# CTNND1 Catenin delta-1, Homo sapiens (entries 1 to 267 of 1338)

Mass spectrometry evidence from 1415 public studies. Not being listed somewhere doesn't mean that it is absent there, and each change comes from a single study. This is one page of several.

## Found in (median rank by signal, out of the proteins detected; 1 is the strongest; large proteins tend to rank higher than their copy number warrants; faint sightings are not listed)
• Hep3B2.1-7 cells [no. 99 of 6600 (1 study)]
• H292 cells [no. 62 of 1700 (1 study)]
• NCI-H292 cells [no. 69 of 2000 (1 study)]
• ACH-3P cells [no. 80 of 2600 (1 study)]
• internal thoracic artery endothelial cells [no. 88 of 3000 (1 study)]
• D283 Med cells [no. 160 of 9600 (1 study)]
• organotypic epidermis [no. 140 of 6700 (1 study)]
• chorionic villi [no. 75 of 1500 (1 study)]
• BxPC-3 cells [no. 110 of 3300 (3 studies, 110 to 180)]
• bronchial epithelial cells (Homo sapiens with Severe acute respiratory syndrome coronavirus 2) [no. 160 of 5400 (1 study)]
• VM-Cub-1 cells [no. 100 of 2400 (1 study)]
• craniopharyngioma [no. 130 of 3600 (1 study)]
• urothelial cells (Homo sapiens with BK polyomavirus) [no. 190 of 7500 (1 study)]
• bronchial epithelial cells (Homo sapiens with Severe acute respiratory syndrome-related coronavirus) [no. 160 of 5400 (1 study)]
• EBC-1 cells [no. 160 of 5000 (2 studies, 110 to 210)]
• urothelial cells [no. 200 of 7500 (1 study)]
• HFE145 cells [no. 120 of 2400 (1 study)]
• SQ20B cells [no. 140 of 3200 (1 study)]
• induced hepatocytes [no. 190 of 5900 (1 study)]
• MRC-5 cells (Homo sapiens with Simian adenovirus Y25 with Severe acute respiratory syndrome coronavirus 2) [no. 190 of 5900 (1 study)]
• cultured breast cell line [no. 210 of 6900 (1 study)]
• N/TERT-1 keratinocytes [no. 210 of 6900 (1 study)]
• OE33 cells [no. 170 of 4600 (2 studies, 150 to 190)]
• NCI-H1568 cells [no. 220 of 7200 (1 study)]
• proximal tubular epithelial cells [no. 210 of 6400 (1 study)]
• SCaBER cells [no. 200 of 5400 (1 study)]
• HaCaT cells (Homo sapiens with Human alphaherpesvirus 1) [no. 200 of 5800 (1 study)]
• bladder cancer cell lines [no. 190 of 4900 (1 study)]
• luminal progenitor cells [no. 210 of 5800 (1 study)]
• HBLAK cells [no. 140 of 2400 (1 study)]
• low-grade serous ovarian carcinoma cell lines [no. 210 of 5500 (1 study)]
• MKN45 cells [no. 140 of 2400 (1 study)]
• LS1034 cells [no. 270 of 7900 (1 study)]
• OECM-1 cells [no. 250 of 6700 (1 study)]
• NCM460 cells [no. 120 of 1300 (1 study)]
• placental villi (Homo sapiens with Zika virus) [no. 180 of 3200 (1 study)]
• SW1710 cells [no. 160 of 2500 (1 study)]
• Panc 10.05 cells [no. 240 of 5500 (1 study)]
• iPSC-derived neural cells [no. 290 of 8300 (1 study)]
• intestinal epithelial cell monolayers [no. 240 of 5500 (1 study)]
• SNU-423 cells [no. 260 of 6600 (1 study)]
• nasal epithelium ALI culture [no. 220 of 4300 (1 study)]
• renal proximal tubular epithelial cells (Homo sapiens with BK polyomavirus) [no. 290 of 7500 (1 study)]
• nasal epithelium ALI culture (Homo sapiens with Severe acute respiratory syndrome coronavirus 2) [no. 220 of 4300 (1 study)]
• placental villi [no. 190 of 3200 (1 study)]
• enteroids [no. 270 of 6300 (1 study)]
• TIG-3 cells [no. 280 of 6700 (1 study)]
• iPSC-derived retinal pigment epithelium [no. 300 of 7600 (1 study)]
• renal proximal tubular epithelial cells [no. 300 of 7500 (1 study)]
• HFFF2 cells [no. 280 of 6700 (1 study)]
• SU.86.86 cells [no. 310 of 7900 (1 study)]
• astrocytes (Homo sapiens with Human immunodeficiency virus 1 with Severe acute respiratory syndrome coronavirus 2) [no. 260 of 5600 (1 study)]
• BPH1 cells [no. 140 of 1600 (1 study)]
• bronchial epithelial cells [no. 220 of 3700 (3 studies, 170 to 980)]
• MCF7 and T47D cells [no. 310 of 7400 (1 study)]
• SNU-C5 cells (Homo sapiens with Escherichia coli) [no. 350 of 9100 (1 study)]
• LNCaP AI cells [no. 300 of 6700 (1 study)]
• embryoid bodies [no. 320 of 7200 (1 study)]
• HCCLM3 cells [no. 280 of 5800 (1 study)]
• ABC-1 cells [no. 220 of 3300 (1 study)]
• epidermal keratinocytes [no. 210 of 2900 (3 studies, 190 to 470)]
• astrocytes (Homo sapiens with Severe acute respiratory syndrome coronavirus 2) [no. 290 of 5600 (1 study)]
• iPSC-derived neuronal cells [no. 340 of 7600 (1 study)]
• pancreatic tumor epithelium [no. 220 of 3200 (1 study)]
• SNU-C5 cells [no. 350 of 8000 (1 study)]
• prostate cancer organoids [no. 330 of 7100 (1 study)]
• HFFF-TERT fibroblasts (Homo sapiens with Human betaherpesvirus 5) [no. 330 of 7000 (2 studies, 280 to 380)]
• Hs 578T cells [no. 300 of 5600 (2 studies, 240 to 360)]
• H441 cells [no. 350 of 7600 (3 studies, 88 to 380)]
• Capan-2 cells [no. 200 of 2400 (3 studies, 170 to 250)]
• tumor [no. 320 of 6200 (1 study)]
• metastatic pancreatic ductal adenocarcinoma tumor [no. 340 of 7000 (1 study)]
• HPAF-II cells [no. 210 of 2700 (3 studies, 180 to 300)]
• 1BR3-hTERT cells [no. 350 of 7400 (1 study)]
• A549 cells (Homo sapiens with Human adenovirus C serotype 5) [no. 310 of 5600 (1 study)]
• SCC13 cells [no. 280 of 4400 (1 study)]
• HLE-B3 cells [no. 290 of 4600 (1 study)]
• osteoblasts [no. 360 of 7100 (1 study)]
• ileum [no. 260 of 3500 (1 study)]
• brain microvascular endothelial cells [no. 300 of 4900 (5 studies, 240 to 440)]
• NIH:OVCAR-3 cells [no. 300 of 4900 (1 study)]
• PL45 cells [no. 220 of 2500 (1 study)]
• liver sinusoidal endothelial cells [no. 360 of 6800 (1 study)]
• MEL202 R625G-DEG cells [no. 390 of 7900 (1 study)]
• placenta barrier model [no. 370 of 7000 (1 study)]
• exocrine pancreas [no. 340 of 5800 (2 studies, 230 to 440)]
• gastric cancer cell lines [no. 390 of 7500 (1 study)]
• ileal surface epithelium [no. 150 of 1100 (1 study)]
• intestinal organoid monolayers (Homo sapiens with microbial community) [no. 360 of 6300 (1 study)]
• fibroblasts (Homo sapiens with Murine respirovirus) [no. 390 of 7300 (1 study)]
• Calu-3 cells (Homo sapiens with Severe acute respiratory syndrome coronavirus 2) [no. 390 of 7400 (4 studies, 310 to 590)]
• skin tumor [no. 370 of 6500 (1 study)]
• KYSE-270 cells [no. 420 of 8300 (1 study)]
• Caco-2 cells (Homo sapiens with Severe acute respiratory syndrome coronavirus 2) [no. 330 of 5100 (4 studies, 230 to 380)]
• PSN1 cells [no. 450 of 8900 (1 study)]
• RERF-LC-KJ cells [no. 270 of 3300 (1 study)]
• lentoid bodies [no. 440 of 8700 (1 study)]
• esophageal epithelium [no. 240 of 2500 (1 study)]
• colon goblet cells [no. 390 of 6800 (1 study)]
• kidney tubular epithelial cells [no. 460 of 9200 (1 study)]
• kidney tubules [no. 340 of 5000 (1 study)]
• iPSC-derived cardiac cells [no. 400 of 6800 (1 study)]
• EGI-1 cells [no. 370 of 5800 (1 study)]
• Calu-3 cells [no. 420 of 7400 (2 studies, 240 to 600)]
• pancreatic neuroendocrine neoplasm [no. 410 of 7000 (1 study)]
• colon mucosa [no. 300 of 3700 (4 studies, 280 to 400)]
• valve interstitial cells [no. 440 of 7600 (1 study)]
• HPAC cells [no. 250 of 2400 (3 studies, 220 to 260)]
• Caco-2 cells [no. 340 of 4500 (7 studies, 290 to 1600)]
• JSQ-3 cells [no. 290 of 3300 (1 study)]
• HaCaT cells [no. 240 of 2300 (10 studies, middle half 200 to 460)]
• ovarian tumor [no. 440 of 7300 (3 studies, 390 to 680)]
• pheochromocytoma cells [no. 310 of 3600 (1 study)]
• esophagus [no. 270 of 2800 (6 studies, 110 to 560)]
• HT-29 cells [no. 440 of 7100 (6 studies, 280 to 910)]
• kidney cortex [no. 360 of 4600 (2 studies, 200 to 510)]
• VCaP cells [no. 420 of 6300 (2 studies, 380 to 450)]
• BeWo b30 cells [no. 340 of 4000 (1 study)]
• KURAMOCHI cells [no. 380 of 5100 (1 study)]
• BJ fibroblasts [no. 270 of 2500 (1 study)]
• A549-hACE2 cells [no. 440 of 6700 (1 study)]
• NUGC-4 cells [no. 260 of 2300 (1 study)]
• embryonic stem cells [no. 460 of 7100 (6 studies, 240 to 2400)]
• SW1463 cells [no. 500 of 8600 (1 study)]
• CFPAC-1 cells [no. 250 of 2200 (2 studies, 240 to 260)]
• honeycomb cyst airway [no. 320 of 3500 (1 study)]
• iPSC-derived astrocytes (Homo sapiens with JC polyomavirus) [no. 480 of 7600 (1 study)]
• hTERT RPE-1 cells [no. 460 of 7100 (3 studies, 340 to 940)]
• endothelial colony forming cells [no. 500 of 8300 (1 study)]
• PEO1 cells [no. 440 of 6300 (1 study)]
• pancreatic duct-like organoids [no. 400 of 5200 (2 studies, 310 to 490)]
• iPSC-derived myoblasts [no. 420 of 5700 (1 study)]
• A549-hACE2 cells (Homo sapiens with Severe acute respiratory syndrome coronavirus 2) [no. 460 of 6700 (1 study)]
• ovarian carcinoma [no. 370 of 4400 (1 study)]
• endothelial cells [no. 290 of 2700 (2 studies, 130 to 450)]
• NCI-H1650 cells [no. 330 of 3300 (1 study)]
• Huh7 cells (Homo sapiens with SARS coronavirus) [no. 460 of 6500 (1 study)]
• oral squamous cell carcinoma [no. 390 of 4600 (1 study)]
• air-liquid interface bronchial epithelial cultures (Homo sapiens with Rhinovirus C) [no. 250 of 1900 (1 study)]
• dermal lymphatic endothelial cells [no. 400 of 4600 (1 study)]
• bone marrow-derived mesenchymal stromal cells [no. 150 of 650 (1 study)]
• skin organoid epidermis [no. 490 of 7100 (1 study)]
• A431/CCKBR cells [no. 350 of 3500 (1 study)]
• kidney tubulointerstitium [no. 480 of 6800 (1 study)]
• GSC456 glioblastoma stem cells [no. 490 of 7000 (1 study)]
• KM12L4a cells [no. 440 of 5600 (1 study)]
• liver metastasis [no. 500 of 7000 (1 study)]
• MDA-MB-468 cells [no. 450 of 5600 (5 studies, 150 to 620)]
• transplanted colon organoids [no. 410 of 4700 (1 study)]
• alveolar type 2 epithelial cells [no. 300 of 2600 (1 study)]
• HUVEC [no. 470 of 6000 (7 studies, 250 to 860)]
• HFFF2 cells (Homo sapiens with Human betaherpesvirus 5) [no. 510 of 6800 (1 study)]
• colon [no. 410 of 4300 (9 studies, middle half 370 to 590)]
• H9 embryonic stem cells [no. 420 of 4600 (1 study)]
• SCC61 cells [no. 360 of 3300 (1 study)]
• LX-2 cells [no. 540 of 7300 (2 studies, 440 to 630)]
• giant cell tumor of bone cells [no. 530 of 7000 (1 study)]
• pancreatic islets [no. 410 of 4100 (4 studies, 55 to 710)]
• induced pluripotent stem cells [no. 530 of 7000 (20 studies, middle half 380 to 810)]
• HPDE cells [no. 320 of 2500 (1 study)]
• N/TERT keratinocytes [no. 440 of 4700 (1 study)]
• CaOV3 cells [no. 450 of 5000 (1 study)]
• OVCAR-3 cells [no. 550 of 7300 (3 studies, 300 to 1000)]
• aortic endothelial cells [no. 500 of 6100 (2 studies, 260 to 740)]
• coronary artery endothelial cells [no. 400 of 3900 (4 studies, 99 to 530)]
• epidermis [no. 280 of 1900 (5 studies, 130 to 460)]
• KM12 cells [no. 480 of 5500 (2 studies, 450 to 500)]
• stem cell-derived islets [no. 440 of 4700 (1 study)]
• pancreatic β-like cell spheroids [no. 320 of 2400 (1 study)]
• iPSC-derived cardioids [no. 440 of 4600 (1 study)]
• ERα-CALUX cells [no. 450 of 4700 (1 study)]
• pancreas [no. 390 of 3600 (6 studies, 320 to 820)]
• bone marrow mesenchymal stem cells [no. 490 of 5500 (2 studies, 420 to 570)]
• ReN-derived astrocytes [no. 320 of 2300 (1 study)]
• iPSC-derived endothelial cells [no. 550 of 6700 (1 study)]
• pancreatic ductal adenocarcinoma xenograft (Homo sapiens with Mus musculus) [no. 360 of 2800 (1 study)]
• iPSC-derived astrocytes [no. 570 of 6800 (4 studies, 240 to 820)]
• SET-2 cells [no. 530 of 5900 (1 study)]
• pancreatic tumor [no. 490 of 5100 (4 studies, 470 to 720)]
• fibroblasts (Homo sapiens with Human betaherpesvirus 5) [no. 570 of 6900 (1 study)]
• Ewing sarcoma cells [no. 590 of 7300 (1 study)]
• SaOS-2 cells [no. 580 of 7000 (1 study)]
• TT cells [no. 630 of 8100 (1 study)]
• pluripotent stem cell-derived neurons [no. 440 of 4100 (1 study)]
• 1321N1 cells [no. 720 of 11000 (1 study)]
• T47D cells [no. 460 of 4300 (8 studies, middle half 370 to 500)]
• hepatic stellate cells [no. 560 of 6400 (1 study)]
• UPMM3 cells [no. 400 of 3200 (1 study)]
• blood outgrowth endothelial cells [no. 650 of 8300 (1 study)]
• colorectal cancer organoids [no. 480 of 4600 (4 studies, 190 to 780)]
• LGG275 astrocytoma cells [no. 520 of 5300 (1 study)]
• brain endothelial cells [no. 660 of 8500 (1 study)]
• ovarian clear cell carcinoma cells [no. 560 of 6100 (1 study)]
• HCT116 cells [no. 510 of 5100 (34 studies, middle half 450 to 780)]
• LNCaP cells [no. 510 of 5000 (8 studies, middle half 430 to 680)]
• prostate tumor orthograft (Homo sapiens with Mus musculus) [no. 390 of 3000 (1 study)]
• epidermis of skin equivalent [no. 440 of 3700 (1 study)]
• kidney endothelial cells [no. 660 of 8500 (1 study)]
• trophectoderm-like cells [no. 670 of 8600 (1 study)]
• urothelial tumoroids [no. 450 of 3800 (1 study)]
• SCC-25 cells [no. 420 of 3300 (1 study)]
• lung endothelial cells [no. 670 of 8500 (1 study)]
• cardiac endothelial cells [no. 670 of 8400 (1 study)]
• hTERT-BJ-5ta fibroblasts [no. 350 of 2300 (1 study)]
• OKF6/TERT1 cells [no. 470 of 4100 (1 study)]
• iPS cells [no. 420 of 3400 (5 studies, 360 to 850)]
• HBEC3-KT cells [no. 500 of 4600 (1 study)]
• limbal epithelial stem cells [no. 470 of 4100 (1 study)]
• SK-OV-3 cells [no. 490 of 4400 (4 studies, 480 to 890)]
• lung microvascular endothelial cells [no. 500 of 4600 (1 study)]
• HMC3 cells [no. 670 of 8100 (2 studies, 470 to 870)]
• BJ-5ta cells [no. 600 of 6400 (1 study)]
• pancreatic ductal adenocarcinoma cells [no. 290 of 1400 (1 study)]
• HFFF-TERT fibroblasts (Homo sapiens with human cytomegalovirus) [no. 570 of 5800 (1 study)]
• C-28/I2 cells [no. 470 of 3800 (1 study)]
• NT2-D1 cells [no. 530 of 4800 (1 study)]
• ascending colon [no. 360 of 2300 (1 study)]
• jejunal enterocytes [no. 600 of 6200 (1 study)]
• HCC827 cells [no. 510 of 4500 (2 studies, 83 to 940)]
• MD55A3 cells [no. 670 of 7700 (1 study)]
• SW1990 cells [no. 640 of 7000 (1 study)]
• Huh7 cells [no. 620 of 6500 (14 studies, middle half 420 to 830)]
• trophoblast stem cells [no. 560 of 5200 (2 studies, 170 to 950)]
• HepAD38 cells [no. 510 of 4400 (1 study)]
• astrocytes [no. 490 of 4000 (3 studies, 280 to 670)]
• NUGC cells [no. 370 of 2200 (1 study)]
• metastatic tumor [no. 350 of 2100 (1 study)]
• UT-7 cells [no. 600 of 5900 (1 study)]
• choroid plexus organoids [no. 620 of 6300 (1 study)]
• glioma stem cells [no. 660 of 7000 (3 studies, 490 to 790)]
• HUVEC-CS cells [no. 610 of 5900 (1 study)]
• LM2 cells [no. 680 of 7400 (1 study)]
• PNT1A cells [no. 580 of 5300 (1 study)]
• HSMM-C3 cells [no. 510 of 4100 (1 study)]
• osteosarcoma cells [no. 670 of 7100 (1 study)]
• Huh7 cells (Homo sapiens with Severe acute respiratory syndrome coronavirus 2) [no. 610 of 5900 (2 studies, 530 to 690)]
• H4 cells [no. 570 of 5100 (1 study)]
• Huh7 cells (Homo sapiens with MERS coronavirus) [no. 670 of 6900 (1 study)]
• hESC-derived organoids [no. 680 of 7200 (1 study)]
• A-498 cells [no. 590 of 5300 (2 studies, 440 to 750)]
• small airway [no. 420 of 2600 (1 study)]
• EA.hy926 cells [no. 720 of 7900 (2 studies, 680 to 760)]
• AGS cells [no. 590 of 5300 (3 studies, 400 to 690)]
• A549 cells (Homo sapiens with Influenza B virus) [no. 600 of 5300 (1 study)]
• retinal pigment epithelium [no. 690 of 7100 (1 study)]
• A549 cells (Homo sapiens with Influenza A virus) [no. 690 of 7100 (4 studies, 600 to 1100)]
• IGROV1 cells [no. 590 of 5200 (1 study)]
• cervical squamous cell carcinoma cells [no. 660 of 6300 (1 study)]
• terminal ileum [no. 320 of 1500 (1 study)]
• OVSAHO cells [no. 590 of 5000 (1 study)]
• colon organoids [no. 480 of 3300 (3 studies, 200 to 540)]
• UPMM2 cells [no. 460 of 3000 (1 study)]
• SKOV3-IP1 cells [no. 660 of 6300 (1 study)]
• meibomian gland carcinoma cells [no. 510 of 3800 (1 study)]
• lung tumor [no. 580 of 4700 (5 studies, 270 to 1000)]
• colorectal tumor [no. 530 of 4000 (5 studies, 380 to 980)]
• A549 cells [no. 660 of 6200 (31 studies, middle half 500 to 940)]
• amnion [no. 380 of 2100 (1 study)]
• glioblastoma stem cells [no. 450 of 2900 (2 studies, 250 to 660)]
• neuroepithelial stem cells [no. 480 of 3200 (1 study)]
• MKN cells [no. 400 of 2200 (1 study)]
• bile duct [no. 570 of 4600 (1 study)]
• RT-112 cells [no. 430 of 2600 (2 studies, 120 to 740)]
• cortical organoids [no. 590 of 4800 (5 studies, 300 to 720)]
• NB1 cells [no. 780 of 8300 (2 studies, 500 to 1100)]
• liver endothelial cells [no. 780 of 8400 (1 study)]
• Huh1 cells [no. 660 of 5900 (2 studies, 300 to 1000)]